Title: tjp1a, Tight junction protein 1a in Danio rerio

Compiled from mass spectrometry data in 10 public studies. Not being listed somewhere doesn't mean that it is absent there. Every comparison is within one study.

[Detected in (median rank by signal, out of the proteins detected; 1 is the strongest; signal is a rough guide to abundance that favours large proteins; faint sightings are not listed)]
* ventricle  rank 770 of 5000 (1 study)
* atrium  rank 950 of 5300 (1 study)
* PAC2 cells  rank 1200 of 6400 (1 study)
* larva  rank 1300 of 6000 (1 study)
* sperm  rank 1300 of 4700 (1 study)
* eye  rank 1400 of 2700 (1 study)
* liver  rank 2100 of 5200 (1 study)
* endothelial cells  rank 1300 of 2000 (1 study)
* larval trunk  rank 2300 of 5700 (1 study)
* embryo  rank 3300 of 7700 (1 study)

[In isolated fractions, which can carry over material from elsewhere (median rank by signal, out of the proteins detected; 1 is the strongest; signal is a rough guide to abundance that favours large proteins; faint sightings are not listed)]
* lens, nucleus  rank 370 of 1500 (1 study)

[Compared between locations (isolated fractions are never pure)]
* lens of adult wild-type AB zebrafish; lens nucleus vs lens cortex: 2.3x higher (n=3)